Mus musculus Eukaryotic translation initiation factor 3 subunit L (Eif3l) (entries 1 to 236 of 472)

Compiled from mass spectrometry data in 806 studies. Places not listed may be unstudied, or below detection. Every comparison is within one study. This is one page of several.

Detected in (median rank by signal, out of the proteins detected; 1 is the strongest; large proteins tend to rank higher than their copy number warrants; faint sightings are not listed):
• reticulocytes [#110 of 2000 (1 study)]
• leukemia stem cells [#250 of 6100 (2 studies, 110 to 400)]
• somites [#280 of 7500 (1 study)]
• tenocytes [#260 of 6200 (1 study)]
• pancreatic cancer organoids [#240 of 5100 (1 study)]
• anterior presomitic mesoderm [#290 of 7500 (1 study)]
• NSC-34 cells [#270 of 6300 (1 study)]
• C2C12 cells [#280 of 6100 (2 studies, 120 to 430)]
• spinal cord neural stem cells [#260 of 5400 (1 study)]
• B16-F10 cells [#320 of 7400 (1 study)]
• lens fiber cells [#180 of 2300 (1 study)]
• T-cell blasts [#240 of 4100 (1 study)]
• CLU177 cells [#240 of 4100 (1 study)]
• pancreas [#280 of 4800 (4 studies, 50 to 550)]
• activated B cells [#350 of 7800 (2 studies, 320 to 390)]
• posterior presomitic mesoderm [#350 of 7400 (1 study)]
• retinal progenitor cells [#280 of 4700 (1 study)]
• gastruloids [#290 of 5000 (1 study)]
• head [#320 of 5800 (1 study)]
• AML cells [#310 of 5600 (1 study)]
• blood progenitor cells [#380 of 8300 (1 study)]
• N9 microglia [#340 of 6300 (1 study)]
• KPK cells [#260 of 3700 (1 study)]
• Ba/F3 cells [#300 of 4900 (3 studies, 180 to 350)]
• small cell lung cancer cells [#330 of 5700 (1 study)]
• LLC cells [#330 of 5500 (1 study)]
• cytotoxic T cells [#370 of 6600 (5 studies, 340 to 490)]
• muscle satellite cells [#240 of 2700 (1 study)]
• immortalized bone marrow-derived macrophages [#330 of 5100 (3 studies, 260 to 670)]
• B16 cells [#360 of 5600 (1 study)]
• fibroblasts [#380 of 6400 (2 studies)]
• mIMCD-3 cells [#340 of 5100 (2 studies, 270 to 410)]
• ovary [#400 of 6900 (2 studies, 270 to 530)]
• neocortex [#350 of 5100 (1 study)]
• kidney medullary cells [#320 of 4200 (1 study)]
• MH22a cells [#400 of 6300 (1 study)]
• LM3 cells [#390 of 5800 (1 study)]
• embryonic stem cells [#370 of 4900 (26 studies, middle half 310 to 490)]
• activated CD4+ T cells [#350 of 4600 (2 studies, 320 to 390)]
• iKras PDAC cells [#380 of 5100 (1 study)]
• paw skin [#440 of 6900 (2 studies, 330 to 560)]
• spermatocytes [#450 of 7000 (1 study)]
• embryo head [#470 of 7400 (1 study)]
• tail tendon [#270 of 2300 (1 study)]
• KP-1 cells [#340 of 3600 (1 study)]
• lens [#320 of 3100 (2 studies, 310 to 320)]
• lymph node T cells [#480 of 7000 (1 study)]
• RAW264.7 cells (Mus musculus with Streptococcus suis) [#300 of 2800 (1 study)]
• CD8+ T cells [#480 of 6500 (15 studies, middle half 340 to 730)]
• MutuDC cells [#480 of 6400 (1 study)]
• activated splenocytes [#440 of 5000 (1 study)]
• Th2 cells [#530 of 7200 (2 studies, 290 to 770)]
• pericytes [#450 of 5000 (1 study)]
• natural killer cells [#430 of 4600 (2 studies, 350 to 510)]
• preCFU-E bone marrow progenitors [#420 of 4400 (1 study)]
• CT26 cells [#300 of 2100 (1 study)]
• lung fibroblasts [#550 of 7100 (1 study)]
• spermatogonia [#510 of 5900 (2 studies, 360 to 660)]
• pre-B cells [#360 of 3000 (2 studies, 240 to 490)]
• blastocyst [#430 of 4200 (5 studies, 260 to 1500)]
• T cells [#480 of 5100 (4 studies, 430 to 1000)]
• Paneth cells (Mus musculus with Salmonella enterica) [#460 of 4600 (1 study)]
• Paneth cells [#470 of 4600 (1 study)]
• lung tumor [#500 of 5000 (2 studies, 420 to 570)]
• preMegE bone marrow progenitors [#470 of 4200 (1 study)]
• spleen [#570 of 6300 (12 studies, middle half 470 to 940)]
• neural progenitor cells [#350 of 2400 (3 studies, 280 to 380)]
• CD4+ T cells [#560 of 6100 (9 studies, middle half 500 to 640)]
• preosteoclasts [#540 of 5600 (1 study)]
• glomeruli [#720 of 9700 (1 study)]
• J774A.1 cells (Mus musculus with Mycobacterium smegmatis) [#150 of 430 (1 study)]
• alveolar macrophages [#460 of 4000 (1 study)]
• forebrain [#640 of 7600 (1 study)]
• MEF cells [#530 of 5100 (1 study)]
• lymph node fibroblastic reticular cells [#390 of 2800 (1 study)]
• NIH-3T3 cells [#500 of 4600 (8 studies, middle half 400 to 640)]
• MPC3 cells [#380 of 2500 (1 study)]
• hepatoma cells [#690 of 8600 (1 study)]
• liver sinusoidal endothelial cells [#600 of 6500 (1 study)]
• J774A.1 cells [#430 of 3200 (2 studies, 160 to 690)]
• naive CD4+ T cells [#450 of 3500 (4 studies, 340 to 760)]
• submandibular gland [#480 of 3900 (1 study)]
• naive CD8+ T cells [#530 of 4700 (2 studies, 520 to 530)]
• activated T cells [#370 of 2300 (1 study)]
• Th17 cells [#520 of 4600 (2 studies, 360 to 680)]
• BV-2 cells [#600 of 6000 (5 studies, 480 to 800)]
• embryonic cerebral cortex [#610 of 6200 (2 studies, 590 to 640)]
• bEnd.3 cells [#580 of 5300 (2 studies, 430 to 730)]
• ML-1 cells [#660 of 7000 (1 study)]
• AML12 cells [#510 of 4100 (3 studies, 320 to 760)]
• neuroblastoma tumor [#720 of 8200 (2 studies, 380 to 1100)]
• neural stem cells [#510 of 4000 (3 studies, 340 to 620)]
• Hoxb8-FL cells [#410 of 2600 (1 study)]
• NCU10K cells [#480 of 3600 (1 study)]
• dorsal root ganglion macrophages [#350 of 1900 (1 study)]
• BMA3.1A7 cells [#600 of 5500 (1 study)]
• embryonic fibroblasts [#560 of 4800 (26 studies, middle half 460 to 800)]
• spleen B cells [#620 of 5900 (2 studies, 550 to 700)]
• bone marrow monocytes [#520 of 4100 (1 study)]
• dorsal root ganglion [#730 of 7900 (3 studies, 700 to 740)]
• peritoneal mast cells [#570 of 4700 (1 study)]
• IMG microglial cells [#740 of 7700 (2 studies, 450 to 1000)]
• spinal cord macrophages [#780 of 8400 (1 study)]
• primary myoblasts [#600 of 5000 (2 studies, 600 to 610)]
• forebrain excitatory neurons [#580 of 4700 (1 study)]
• cultured microglia [#720 of 7000 (1 study)]
• germinal vesicle oocytes [#530 of 3800 (2 studies, 520 to 540)]
• hematopoietic progenitor cells [#700 of 6600 (1 study)]
• gastric epithelial cells [#570 of 4400 (1 study)]
• bone marrow pro/pre-B cells [#560 of 4200 (1 study)]
• kidney glomerulus [#810 of 8800 (1 study)]
• testis [#630 of 5200 (9 studies, middle half 560 to 730)]
• forearm bone [#700 of 6400 (1 study)]
• B cells [#690 of 6000 (3 studies, 410 to 780)]
• calvaria [#600 of 4600 (1 study)]
• podocytes [#660 of 5500 (2 studies, 590 to 720)]
• skin fibroblasts [#660 of 5400 (1 study)]
• spleen T cells [#520 of 3300 (1 study)]
• large intestine [#770 of 7300 (1 study)]
• cardiac outflow tract [#710 of 6200 (1 study)]
• pancreatic epithelial cells [#660 of 5400 (1 study)]
• spinal cord stem cell cultures [#640 of 4900 (1 study)]
• bone marrow [#610 of 4400 (4 studies, 290 to 940)]
• intestinal organoids [#620 of 4600 (3 studies, 570 to 1100)]
• Pfa1 cells [#590 of 4100 (1 study)]
• femur [#730 of 6200 (1 study)]
• pelvis [#720 of 6100 (1 study)]
• thymus [#820 of 7800 (3 studies, 540 to 1200)]
• pluripotent stem cells [#780 of 7000 (1 study)]
• peritoneal exudate cells [#640 of 4700 (1 study)]
• pancreatic cancer cells [#790 of 7100 (1 study)]
• cortical projection neurons [#360 of 1400 (1 study)]
• lung tumor-derived cells [#410 of 1800 (1 study)]
• cortical cultures (Mus musculus with Human alphaherpesvirus 1) [#620 of 4100 (1 study)]
• osteoclasts [#570 of 3400 (1 study)]
• Neuro-2a cells [#710 of 5200 (4 studies, 610 to 770)]
• forepaw [#590 of 3500 (1 study)]
• bone marrow neutrophils [#610 of 3700 (4 studies, 390 to 1700)]
• pancreatic islets [#760 of 5700 (6 studies, 450 to 870)]
• thalamus [#950 of 8800 (1 study)]
• distal colon [#790 of 6000 (1 study)]
• lacrimal gland [#390 of 1500 (1 study)]
• round spermatids [#810 of 6100 (2 studies, 540 to 1100)]
• alveolar type 2 cells [#640 of 3700 (1 study)]
• E0771 cells [#810 of 6000 (1 study)]
• Hoxb8 progenitor cells [#730 of 4800 (1 study)]
• Hoxb8-derived macrophages [#760 of 5100 (2 studies, 720 to 800)]
• peritoneal macrophages [#880 of 6800 (1 study)]
• diaphragm [#840 of 6100 (1 study)]
• cortical astrocytes [#670 of 3900 (2 studies, 540 to 800)]
• inhibitory forebrain neurons [#660 of 3800 (1 study)]
• calvarial osteoblasts [#760 of 4800 (1 study)]
• proximal colon [#840 of 5900 (1 study)]
• colon (Mus musculus with Citrobacter rodentium) [#750 of 4700 (1 study)]
• colon epithelial cells [#760 of 4700 (5 studies, 290 to 1500)]
• morula [#560 of 2400 (4 studies, 340 to 920)]
• hepatocytes [#800 of 4900 (4 studies, 460 to 1700)]
• 8-cell embryo [#500 of 1900 (4 studies, 440 to 950)]
• cortical cultures [#750 of 4200 (1 study)]
• RAW264.7 cells [#810 of 4900 (5 studies, 380 to 1700)]
• granulosa cells [#660 of 3200 (1 study)]
• bone marrow-derived macrophages [#700 of 3600 (13 studies, middle half 650 to 760)]
• embryo [#860 of 5400 (2 studies, 270 to 1400)]
• primary neurons [#830 of 5000 (2 studies, 350 to 1300)]
• colon [#690 of 3400 (11 studies, middle half 610 to 910)]
• prefrontal cortex [#890 of 5600 (4 studies, 680 to 1200)]
• back skin [#720 of 3600 (1 study)]
• muscle stem cells [#920 of 5900 (2 studies, 880 to 960)]
• oocytes [#720 of 3600 (5 studies, 320 to 1100)]
• cortical neurons [#850 of 4900 (9 studies, middle half 720 to 1000)]
• TtT/GF cells [#540 of 2000 (1 study)]
• mesangial cells [#720 of 3500 (1 study)]
• quadriceps muscle [#700 of 3100 (3 studies, 670 to 1600)]
• bone marrow-derived dendritic cells (Mus musculus with Murine coronavirus) [#630 of 2600 (1 study)]
• hepatocellular carcinoma tumor [#420 of 1100 (1 study)]
• reprogrammed hepatocytes [#790 of 3800 (1 study)]
• stomach [#1100 of 7700 (3 studies, 590 to 1600)]
• CGR8 cells [#990 of 6000 (1 study)]
• gonadal adipose tissue [#1000 of 6400 (1 study)]
• immortalized macrophages [#750 of 3400 (2 studies, 210 to 1300)]
• hippocampal neurons [#1100 of 7300 (2 studies)]
• Y1 cells [#750 of 3400 (1 study)]
• glomerular endothelial cells [#820 of 4000 (1 study)]
• lung [#980 of 5700 (19 studies, middle half 790 to 1400)]
• C2C12 myoblasts [#540 of 1700 (1 study)]
• heart left ventricle [#850 of 4200 (5 studies, 410 to 1800)]
• cardiomyocytes [#830 of 3900 (2 studies, 570 to 1100)]
• sciatic nerve [#1100 of 6400 (5 studies, 810 to 1900)]
• bone marrow inflammatory monocytes [#1100 of 6700 (1 study)]
• blood basophils [#810 of 3700 (1 study)]
• nucleus pulposus [#880 of 4300 (1 study)]
• cortical neurons (Mus musculus with West Nile virus) [#940 of 4800 (1 study)]
• cardiac endothelial cells [#630 of 2100 (1 study)]
• fetal liver HSPCs [#830 of 3800 (1 study)]
• oocytes and preimplantation embryos [#700 of 2600 (1 study)]
• thoracic aorta [#1200 of 7900 (1 study)]
• neural retina [#1100 of 6200 (2 studies, 960 to 1200)]
• marginal zone B cells [#970 of 4900 (1 study)]
• mini-oocytes [#1100 of 6000 (1 study)]
• splenic marginal zone B cells [#980 of 4900 (1 study)]
• GT1-7 cells [#850 of 3700 (1 study)]
• bone marrow-derived dendritic cells [#750 of 2900 (2 studies, 700 to 800)]
• colon epithelium (Mus musculus with Citrobacter rodentium) [#1100 of 6300 (1 study)]
• 2-cell embryo [#610 of 1800 (2 studies, 590 to 640)]
• microglia [#1100 of 5600 (10 studies, middle half 860 to 1400)]
• small intestine [#1100 of 6000 (2 studies, 890 to 1300)]
• Hepa 1-6 cells [#1100 of 6100 (2 studies, 940 to 1300)]
• 1-cell embryo [#650 of 2000 (2 studies, 620 to 680)]
• sublingual gland [#900 of 3900 (1 study)]
• liver endothelial cells [#930 of 4100 (1 study)]
• hematopoietic stem cells [#570 of 1500 (3 studies, 460 to 840)]
• macrophages [#1100 of 5500 (2 studies, 990 to 1200)]
• 4-cell embryo [#610 of 1700 (4 studies, 500 to 1200)]
• mammary tumor cells [#780 of 2800 (2 studies, 460 to 1100)]
• splenic CD4+ T cells [#610 of 1700 (1 study)]
• metaphase II oocytes [#600 of 1600 (1 study)]
• jejunum [#1100 of 5400 (3 studies, 820 to 1900)]
• midbrain [#1100 of 5100 (1 study)]
• kidney tubules [#1200 of 6100 (2 studies, 1100 to 1300)]
• glomerulus [#980 of 4200 (5 studies, 790 to 4000)]
• intestinal crypt (Paneth cell-enriched) [#480 of 1000 (1 study)]
• bone marrow-derived macrophages (Mus musculus with Mycobacterium avium) [#710 of 2100 (1 study)]
• astrocytes [#1300 of 6800 (2 studies, 830 to 1700)]
• kidney [#1100 of 5100 (25 studies, middle half 1000 to 1400)]
• LSK hematopoietic stem and progenitor cells [#610 of 1500 (1 study)]
• MII oocytes [#1100 of 5200 (3 studies, 650 to 1200)]
• full-grown oocytes [#880 of 3200 (2 studies, 660 to 1100)]
• tendon [#950 of 3600 (1 study)]
• muscle [#940 of 3500 (2 studies, 760 to 1100)]
• intestine [#1200 of 6000 (4 studies, 320 to 2600)]
• ileum [#630 of 1600 (3 studies, 620 to 770)]
• hippocampal CA pyramidal cell layer [#970 of 3800 (1 study)]
• Pfa1 embryonic fibroblasts [#700 of 1900 (1 study)]
• liver [#1100 of 4800 (91 studies, middle half 870 to 1300)]
• cortico-hippocampal neurons [#980 of 3800 (1 study)]
• gonadal white adipocytes [#1400 of 7600 (1 study)]